SKS4 – At4g22010, Arabidopsis thaliana [O65449]

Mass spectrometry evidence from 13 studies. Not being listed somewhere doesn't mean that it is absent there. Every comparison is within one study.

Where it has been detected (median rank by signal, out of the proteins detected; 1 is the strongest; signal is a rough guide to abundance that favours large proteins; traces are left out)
- seed [rank 740 of 7800 (1 study)]
- seedling [rank 1400 of 3100 (5 studies, 1100 to 2400)]
- whole plant [rank 3900 of 10000 (1 study)]

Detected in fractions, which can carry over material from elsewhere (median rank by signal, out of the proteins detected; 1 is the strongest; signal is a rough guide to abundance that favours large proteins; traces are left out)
- leaf apoplast, apoplastic fluid [rank 130 of 1800 (1 study)]
- leaf apoplast, apoplastic fluid (Arabidopsis thaliana with Albugo candida) [rank 140 of 2000 (1 study)]
- inflorescence, nuclei-enriched extract [rank 180 of 3200 (1 study)]
- leaf apoplast, apoplastic fluid (Arabidopsis thaliana with Albugo laibachii) [rank 170 of 2000 (1 study)]
- leaf nuclei, nuclear extract [rank 400 of 1600 (1 study)]
- seed, monosomes [rank 1300 of 6300 (1 study)]
- seed, polysomes [rank 1400 of 5300 (1 study)]

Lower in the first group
- whole Arabidopsis thaliana plants; var1-1 mutant vs wild type, under cold stress at 12 °C: 1.9× (n=3)

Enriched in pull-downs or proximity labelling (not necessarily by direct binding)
- anti-GFP immunoprecipitates from nuclei of inflorescence meristems of Arabidopsis thaliana 35S:AP1-GR ap1 cal plants; FUL-GFP pull-down vs control anti-GFP IP without FUL-GFP: quantified only in IM FUL-GFP IP (n=2)
- pull-downs from leaves of four-week-old Arabidopsis thaliana plants 24 h after inoculation with Pseudomonas syringae pv. maculicola ES4326; K48-linked tetraubiquitin pull-down vs monoubiquitin: 3× (n=3)
- pull-downs from leaves of four-week-old Arabidopsis thaliana plants 24 h after inoculation with Pseudomonas syringae pv. maculicola ES4326; M1-linked tetraubiquitin pull-down vs monoubiquitin: 4× (n=3)